PPP1R19L (Protein phosphatase 1 regulatory subunit 9 like) in Gallus gallus [A0A8V0ZT93]

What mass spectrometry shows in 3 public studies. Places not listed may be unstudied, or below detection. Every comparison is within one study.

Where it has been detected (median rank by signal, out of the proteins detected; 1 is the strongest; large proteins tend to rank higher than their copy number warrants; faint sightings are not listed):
- embryonic fibroblasts; no. 1200 of 2300 (1 study)
- liver; no. 2000 of 5300 (1 study)
- brain; no. 2900 of 6300 (1 study)